Rab32, Ras-related protein Rab-32, Mus musculus

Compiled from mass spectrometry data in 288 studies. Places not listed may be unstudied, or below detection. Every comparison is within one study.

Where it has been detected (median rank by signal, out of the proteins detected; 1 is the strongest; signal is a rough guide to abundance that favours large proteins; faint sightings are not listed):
- spinal cord macrophages  no. 230 of 8400 (1 study)
- liver-recruited macrophages  no. 180 of 4600 (1 study)
- peritoneal mast cells  no. 200 of 4700 (1 study)
- peritoneal macrophages  no. 350 of 6800 (1 study)
- cultured microglia  no. 420 of 7000 (1 study)
- alveolar macrophages  no. 320 of 4000 (1 study)
- splenic red pulp macrophages  no. 440 of 6400 (1 study)
- blood myeloid cells  no. 530 of 6000 (1 study)
- bone marrow neutrophils  no. 530 of 4000 (3 studies, 370 to 940)
- mast cells  no. 830 of 6600 (1 study)
- peritoneal exudate cells  no. 720 of 4700 (1 study)
- Hoxb8-derived neutrophils  no. 660 of 3900 (1 study)
- bone marrow inflammatory monocytes  no. 910 of 6700 (1 study)
- MutuDC cells  no. 910 of 6400 (1 study)
- preosteoclasts  no. 860 of 5600 (1 study)
- macrophages  no. 860 of 5500 (2 studies, 540 to 1200)
- bone marrow monocytes  no. 740 of 4100 (1 study)
- visceral adipose tissue  no. 1100 of 8700 (1 study)
- full-grown oocytes  no. 820 of 4200 (1 study)
- J774A.1 cells  no. 1000 of 5900 (1 study)
- lung neutrophils  no. 850 of 4000 (2 studies, 290 to 1400)
- immortalized macrophages  no. 970 of 4900 (1 study)
- MPC3 cells  no. 700 of 2500 (1 study)
- mini-oocytes  no. 1100 of 6000 (1 study)
- subcutaneous adipose tissue  no. 1300 of 8700 (1 study)
- Hoxb8-derived macrophages  no. 1100 of 5100 (2 studies, 910 to 1300)
- AML cells  no. 1100 of 5600 (1 study)
- BMA3.1A7 cells  no. 1100 of 5500 (1 study)
- bone marrow-derived macrophages  no. 920 of 3600 (13 studies, middle half 810 to 1100)
- bone marrow  no. 1300 of 6200 (3 studies, 1100 to 1500)
- lung tumor  no. 1200 of 5500 (1 study)
- gonadal adipose tissue  no. 1300 of 6400 (1 study)
- pancreatic cancer organoids  no. 1200 of 5100 (1 study)
- monocytic MDSCs  no. 740 of 1900 (1 study)
- BV-2 cells  no. 1300 of 6100 (4 studies, 650 to 2000)
- microglia  no. 1300 of 6000 (9 studies, middle half 1200 to 1500)
- femur  no. 1400 of 6200 (1 study)
- IMG microglial cells  no. 1500 of 7700 (2 studies, 1100 to 2000)
- pelvis  no. 1400 of 6100 (1 study)
- bone marrow-derived macrophages (Mus musculus with Mycobacterium avium)  no. 850 of 2100 (1 study)
- calvaria  no. 1300 of 4600 (1 study)
- N9 microglia  no. 1500 of 6300 (1 study)
- forearm bone  no. 1500 of 6400 (1 study)
- leukemia stem cells  no. 1500 of 6100 (2 studies, 1100 to 1900)
- cecal submucosal edema  no. 880 of 2100 (1 study)
- bone marrow-derived dendritic cells (Mus musculus with Murine coronavirus)  no. 990 of 2600 (1 study)
- RAW264.7 cells (Mus musculus with Streptococcus suis)  no. 1100 of 2800 (1 study)
- RAW264.7 cells  no. 1400 of 5300 (3 studies, 910 to 2700)
- LM3 cells  no. 1500 of 5800 (1 study)
- gonadal white adipocytes  no. 1900 of 7600 (1 study)
- late 2-cell embryo  no. 1600 of 5200 (2 studies, 850 to 2300)
- MII oocytes  no. 1600 of 5200 (2 studies, 990 to 2300)
- cortical astrocytes  no. 1800 of 6500 (1 study)
- hepatoma cells  no. 2100 of 8600 (1 study)
- kidney abscess (Mus musculus with Staphylococcus aureus)  no. 1100 of 2100 (1 study)
- pericytes  no. 1700 of 5000 (1 study)
- thymus  no. 2100 of 7900 (2 studies, 2000 to 2200)
- spleen  no. 1900 of 6600 (11 studies, middle half 1500 to 2500)
- subcutaneous white adipose tissue  no. 1900 of 6100 (3 studies, 1400 to 2600)
- hepatocytes  no. 2000 of 6600 (3 studies, 1800 to 2700)
- bone marrow-derived dendritic cells  no. 1300 of 2900 (2 studies, 1200 to 1400)
- late 1-cell embryo  no. 1800 of 5200 (2 studies, 980 to 2600)
- fibroblasts  no. 2000 of 6400 (2 studies, 1400 to 2500)
- sciatic nerve  no. 2100 of 7000 (3 studies, 2100 to 2900)
- colon  no. 2200 of 7500 (5 studies, 1100 to 3600)
- colon epithelium (Mus musculus with Citrobacter rodentium)  no. 2000 of 6300 (1 study)
- cancer-associated fibroblasts  no. 1900 of 5500 (1 study)
- epididymal white adipose tissue  no. 2000 of 5500 (4 studies, 1600 to 2700)
- osteoclasts  no. 1600 of 3400 (1 study)
- dorsal root ganglion macrophages  no. 1200 of 1900 (1 study)
- embryonic fibroblasts  no. 2300 of 6600 (14 studies, middle half 1600 to 2900)
- bEnd.3 cells  no. 2100 of 5300 (2 studies, 1600 to 2500)
- liver  no. 2100 of 5300 (67 studies, middle half 1800 to 2500)
- hematopoietic progenitor cells  no. 2400 of 6600 (1 study)
- large intestine  no. 2600 of 7300 (1 study)
- cortical GFP-negative cells  no. 1700 of 3200 (1 study)
- blood progenitor cells  no. 2800 of 8300 (1 study)
- synovial fluid  no. 1400 of 2000 (1 study)
- B16 cells  no. 2300 of 5600 (1 study)
- colon epithelial cells  no. 2100 of 4700 (5 studies, 1900 to 2800)
- MEF cells  no. 2200 of 5100 (1 study)
- kidney tubules  no. 2500 of 6100 (2 studies, 2300 to 2700)
- oocytes  no. 1900 of 3600 (2 studies, 1400 to 2500)
- distal colon  no. 2500 of 6000 (1 study)
- pulmonary artery smooth muscle cells  no. 1500 of 2200 (1 study)
- NIH-3T3 cells  no. 2300 of 4900 (5 studies, 1300 to 2800)
- colon (Mus musculus with Citrobacter rodentium)  no. 2300 of 4700 (1 study)
- skin fibroblasts  no. 2500 of 5400 (1 study)
- stomach  no. 3000 of 7700 (3 studies, 2500 to 3600)
- skin  no. 2500 of 5400 (2 studies, 1700 to 3300)
- lung  no. 2700 of 6300 (13 studies, middle half 2200 to 3400)
- adipose tissue  no. 2800 of 6500 (1 study)
- liver sinusoidal endothelial cells  no. 2800 of 6500 (1 study)
- Hoxb8 progenitor cells  no. 2400 of 4800 (1 study)
- pancreatic ductal adenocarcinoma xenograft (Homo sapiens with Mus musculus)  no. 1900 of 2800 (1 study)
- immortalized bone marrow-derived macrophages  no. 2600 of 4900 (3 studies, 610 to 2900)
- ovary  no. 2800 of 5900 (1 study)
- paw skin  no. 3100 of 6900 (2 studies, 2600 to 3500)
- tenocytes  no. 2900 of 6200 (1 study)
- jejunum  no. 3400 of 7600 (2 studies, 2300 to 4400)
- blood basophils  no. 2400 of 3700 (1 study)
- dorsal root ganglion  no. 3500 of 7900 (3 studies, 2900 to 3700)
- B16-F10 cells  no. 3400 of 7400 (1 study)
- intestinal epithelial cells  no. 3400 of 7300 (1 study)
- ileum  no. 3200 of 6100 (1 study)
- lung fibroblasts  no. 3400 of 7100 (1 study)
- primary hepatocytes  no. 2900 of 4900 (2 studies, 2900 to 3000)
- embryo head  no. 3600 of 7400 (1 study)
- glomerulus  no. 2700 of 4000 (1 study)
- kidney  no. 3400 of 6600 (13 studies, middle half 3100 to 3700)
- natural killer cells  no. 2900 of 4600 (2 studies, 2800 to 3000)
- proximal colon  no. 3300 of 5900 (1 study)
- small intestine epithelium  no. 3000 of 4900 (1 study)
- intestinal organoids  no. 3000 of 4600 (1 study)
- small cell lung cancer cells  no. 3400 of 5700 (1 study)
- CD8+ T cells  no. 3900 of 7400 (4 studies, 1200 to 5300)
- neuroblastoma tumor  no. 4100 of 8200 (2 studies, 3600 to 4700)
- brown adipose tissue  no. 3600 of 6100 (3 studies, 3400 to 3600)
- small intestine  no. 3600 of 6000 (2 studies, 3300 to 3900)
- pancreas  no. 4000 of 7400 (2 studies, 3800 to 4300)
- CD4+ T cells  no. 4000 of 7100 (3 studies, 2600 to 4200)
- intestine  no. 4400 of 8000 (1 study)
- mIMCD3 cells  no. 3600 of 5500 (1 study)
- thoracic aorta  no. 4500 of 7900 (1 study)
- brain  no. 4000 of 6000 (3 studies, 2000 to 7000)
- podocytes  no. 4400 of 7400 (1 study)
- mammary xenograft tumor (Homo sapiens with Mus musculus)  no. 4600 of 8100 (1 study)
- Hepa 1-6 cells  no. 4600 of 7800 (1 study)
- C2C12 cells  no. 4500 of 7200 (1 study)
- spinal cord stem cell cultures  no. 4700 of 7700 (1 study)
- NSC-34 cells  no. 4200 of 6300 (1 study)
- diaphragm  no. 4200 of 6100 (1 study)
- forebrain  no. 5000 of 7600 (1 study)
- kidney glomerulus  no. 5800 of 8800 (1 study)
- glomeruli  no. 6600 of 9700 (1 study)

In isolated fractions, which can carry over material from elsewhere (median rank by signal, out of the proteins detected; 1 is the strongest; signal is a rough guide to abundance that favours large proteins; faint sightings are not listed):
- splenic dendritic cells, plasma membrane  no. 81 of 1400 (1 study)
- bone marrow, membranes  no. 200 of 8500 (1 study)
- splenic dendritic cells, intracellular compartment  no. 100 of 1500 (1 study)
- bone marrow-derived macrophages, phagosomes  no. 140 of 2100 (1 study)
- B16-F10 cells, extracellular vesicles  no. 140 of 1300 (1 study)
- RAW264.7 cells, phagosomes  no. 260 of 2800 (1 study)
- small intestinal epithelial cells, membranes  no. 400 of 6400 (1 study)
- mesothelial cells, membranes  no. 840 of 6000 (1 study)
- spleen, integral membranes  no. 580 of 2200 (1 study)
- liver, extracellular matrix  no. 830 of 2800 (1 study)
- liver, cytoplasm  no. 1400 of 6600 (1 study)
- bone marrow neutrophils, neutrophil extracellular traps  no. 1200 of 4600 (1 study)
- bone marrow, cytoplasm  no. 1700 of 7300 (1 study)
- brain microvessels, microvascular fragments  no. 2400 of 9100 (1 study)

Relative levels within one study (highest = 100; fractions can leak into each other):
- liver 100, kidney 53, brain 24
- 4-cell embryo 100, late 2-cell embryo 97, MII oocytes 97, 8-cell embryo 79, down to blastocyst 15
- cultured microglia 100, BV-2 cells 46, microglia 22
- liver 100, kidney 53, brain 20
- spleen 100, gonadal adipose tissue 80, subcutaneous white adipose tissue 76, bone marrow 70, down to brain 9
- sciatic nerve 100, paw skin 66, dorsal root ganglion 45, dorsal spinal cord 9
- fractions of 4T1 cells: small extracellular vesicles 100, large extracellular vesicles 82, blebbisomes 69, motile vesicles 38, down to 2800 g pellet 37

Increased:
- TLR9 ligand added vs none, in wild-type B cells stimulated with anti-IgM and anti-CD40 [splenic CD23+ B cells from mice, purified and stimulated in vitro]: 1.9-fold (n=4)
- TLR9 ligand added vs none, in Rock1 knockout B cells stimulated with anti-IgM and anti-CD40 [splenic CD23+ B cells from mice, purified and stimulated in vitro]: 1.7-fold (n=4)
- quizartinib (24 h) vs untreated [mouse Ba/F3 cells expressing FLT3-ITD with the insertion in the juxtamembrane domain]: 2.5-fold (n=4)
- LPS (48 h) vs untreated, wild type [bone marrow-derived macrophages from mice]: 2.6-fold (n=3)
- LPS (10 ng/ml, 24 h) vs untreated [bone marrow-derived macrophages differentiated in vitro with M-CSF from C57BL/6J mice]: 1.5-fold (n=4)
- Igf2 GGCT motif deletion vs wild type [C2C12 mouse myoblast cell lysates]: 1.8-fold
- PD184352 (2 uM) vs no inhibitor, both GP33-stimulated for 24 h [CD8 T cells sorted from lymph nodes of P14 TCR-transgenic mice after in vitro peptide stimulation]: 1.8-fold (n=3)
- wild-type C. rodentium-attached cells (6 dpi) vs uninfected [EpCAM+ colonic epithelial cells sorted from distal colon of C57BL/6 mice]: 1.4-fold (n=3)
- CRM12 C. rodentium-attached cells (6 dpi) vs uninfected [EpCAM+ colonic epithelial cells sorted from distal colon of C57BL/6 mice]: 1.4-fold (n=3)
- lysolecithin lesion at 7 dpi vs no injection [corpus callosum of mice]: quantified only in 7 dpi (n=4)
- lysolecithin lesion at 14 dpi vs no injection [corpus callosum of mice]: quantified only in 14 dpi (n=5)
- treated vs untreated [distal colon of mice]: 1.5-fold (n=8)
- CYLD-deficient vs wild-type, day 3 of reprogramming [mouse embryonic fibroblasts and early iPSC colonies during reprogramming with Yamanaka factors]: 1.7-fold (n=3)
- RDEB vs wild type, 3-4 weeks old [forepaws of mice]: 2.8-fold (n=3)
- day 4 neutrophils vs day 0 progenitors, control cells [neutrophils differentiated from mouse Hoxb8 cells for 4 days vs mouse Hoxb8 cell-derived progenitors, before differentiation]: 6.3-fold (n=3)
- liver-specific Uox knockout vs control [kidney of mice with hepatocyte-specific Uox deletion and control mice]: 1.5-fold (n=6)
- hepatocyte-specific Atg7 knockout vs control [cytoplasmic fraction of livers from 3-month-old C57BL/6 mice]: 1.8-fold
- hepatocyte Atg7 knockout with p62 S351A vs control [cytoplasmic fraction of livers from 3-month-old C57BL/6 mice]: 1.6-fold
- Erk1 R84H vs wild-type Erk1, day 3 [NIH3T3 mouse fibroblast stable clones expressing human Erk1]: 1.7-fold (n=3)
- postnatal day 5 vs day 2 [oocytes isolated from mouse ovaries]: 5-fold (n=6)
- postnatal day 15 vs day 10 [oocytes isolated from mouse ovaries]: 2.5-fold (n=6)
- cerulein-induced acute pancreatitis vs sham [pancreas of mice]: 2-fold (n=6)
- 24 h 2D culture of primary hepatocytes vs whole liver [primary hepatocytes isolated from liver of adult male C57BL/6NTac mice and 2D-cultured vs liver of adult male C57BL/6NTac mice]: 2.1-fold (n=8)
- treated vs untreated [proximal colon of mice]: 2-fold (n=8)
- 4 weeks vs 1 week of age [spleen of C57BL/6J mice]: 2-fold (n=10)

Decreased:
- LPS and IL-4 (24 h) vs naive [CD19+ B cells sorted from lymph nodes of adult C57BL/6 mice]: 1.6-fold (n=3)
- anti-IgM + anti-CD40 (40 h) vs naive [B cells purified from lymph nodes of adult C57BL/6 mice]: 2.1-fold (n=3)
- anti-IgM + anti-CD40 + IL-4 (40 h) vs naive [B cells purified from lymph nodes of adult C57BL/6 mice]: 1.7-fold (n=3)
- Candida albicans infection (5 days) vs PBS injection [flow-sorted bone marrow neutrophils of adult mice]: 1.7-fold (n=3)
- FOXK1 overexpression vs empty vector, both activated with CD3/CD28 for 48 h [primary CD4+ T cells from mice transduced with a Foxk1 vector vs primary CD4+ T cells from mice transduced with an empty vector]: 1.5-fold (n=4)
- Ant2 knockout vs wild type [CD8 T cells from spleen of mice]: quantified only in Wild type (n=5)
- CD3/CD28 stimulation for 48 h vs not stimulated, Foxk1 knockout [CD8+ T cells from wild-type mice]: 1.6-fold (n=4)
- Beng50 vs untreated, wild-type cells [cultured mouse cells with wild-type ZNG1]: 1.7-fold (n=4)
- Kdm5b knockout pool vs wild type, both with 50 mM ethanol for 24 h [immortalized adult-derived mouse microglial (IMG) cells]: 1.5-fold (n=3)
- LPS (6 h) vs untreated [immortalized mouse macrophages (wild type)]: 1.8-fold (n=3)
- LPS (24 h) vs untreated [immortalized mouse macrophages (wild type)]: 1.6-fold (n=3)
- LPS (6 h) vs untreated, in MARCKS knockout cells [immortalized mouse macrophages with CRISPR MARCKS knockout]: 1.9-fold (n=3)
- differentiated enterocyte-like state (Wnt inhibition with IWP-2) vs crypt-like state (Wnt stimulation with CHIR99021) [mini-gut organoids grown from mouse Lgr5+ intestinal stem cells in Matrigel]: 2.4-fold (n=3)
- differentiated (Wnt inhibition, IWP-2) vs crypt-like (Wnt stimulation, CHIR99021) [mini-gut organoids grown in Matrigel from mouse Lgr5+ intestinal stem cells]: 2.4-fold (n=3)
- IL-4 and IL-33 vs untreated [cultured primary mouse mast cells]: 1.6-fold (n=4)
- Ndufs4 knockout vs non-targeting control [allograft tumors of mouse melanoma cells grown in C57BL/6 mice]: 1.6-fold (n=4)
- 4F mini-oocytes (day 21) vs in vivo fully grown oocytes [oocyte-like cells (mini-oocytes) induced in culture from mouse embryonic stem cells vs fully grown oocytes collected from ovaries of mice]: 1.5-fold (n=3)
- 8F mini-oocytes (day 21) vs in vivo fully grown oocytes [oocyte-like cells (mini-oocytes) induced in culture from mouse embryonic stem cells vs fully grown oocytes collected from ovaries of mice]: 1.6-fold (n=3)
- RNF185 shRNA knockdown vs empty pLKO vector control [mouse prostate cancer MPC3 cells]: 1.7-fold (n=3)
- valinomycin vs vehicle [mouse NIH-3T3 fibroblasts]: quantified only in DMSO control (n=3)
- cold (5 °C) vs thermoneutral (30 °C), 3 weeks [subcutaneous white adipose tissue of male C57BL/6J mice]: 1.6-fold (n=5)

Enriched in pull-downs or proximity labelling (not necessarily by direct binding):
- FZD4-BioID pull-down vs GFP-BioID pull-down [streptavidin pull-downs of V5-FZD4-BioID from mouse bEnd.3 brain endothelial cells vs streptavidin pull-downs of GFP-BioID from mouse bEnd.3 brain endothelial cells]: 4.5-fold (n=2)
- TurboID-expressing cells vs untransduced cells, both with biotin and PBS [streptavidin pull-downs of biotinylated proteins from BV-2 mouse microglia expressing TurboID alone vs streptavidin pull-downs of biotinylated proteins from untransduced BV-2 mouse microglia]: quantified only in TurboID PBS (n=3)

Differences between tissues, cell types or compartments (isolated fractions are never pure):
- MoVes vs small EVs [extracellular vesicles from mouse 4T1 breast cancer cells]: 2.3-fold lower (n=3)
- MoVes vs large EVs [extracellular vesicles from mouse 4T1 breast cancer cells]: 2.5-fold lower (n=3)
- GFP-positive interneurons vs GFP-negative cells, both from sham mice [Mus musculus]: quantified only in Sham GFP- (n=6)
- cTECs vs mTECs [Mus musculus]: 2-fold lower (n=3)
- dorsal spinal cord vs dorsal root ganglia [Mus musculus]: 5-fold lower (n=6)
- kidney vs brain [Mus musculus]: 2.2-fold higher (n=2)
- kidney vs brain [Mus musculus]: 2.7-fold higher (n=2)
- kidney vs liver, ZT4 [Mus musculus nuclear extract]: 2.7-fold lower (n=3)
- kidney vs liver, ZT7 [Mus musculus nuclear extract]: 7.4-fold lower (n=3)
- kidney vs liver, ZT10 [Mus musculus nuclear extract]: 5.3-fold lower (n=3)
- abscess vs cortex, 4 days post infection [Mus musculus]: quantified only in Abscess 4 dpi (n=3)
- liver vs brain [Mus musculus]: 4.1-fold higher (n=2)
- liver vs brain [Mus musculus]: 5.1-fold higher (n=2)
- sorted mast cells vs total peritoneal exudate cells [Mus musculus]: 4.2-fold higher (n=6)
- pDC vs cDC1 [Mus musculus]: 12-fold lower (n=4)
- pDC vs cDC2 [Mus musculus]: 3-fold lower (n=4)

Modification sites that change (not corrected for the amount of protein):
- S132 phosphorylation (Q9CZE3): HBSS starvation (1 h) vs fed DMEM, in ULK1-re-expressing cells [ULK1/ULK2 double knockout mouse embryonic fibroblasts]: 1.6-fold lower (n=5)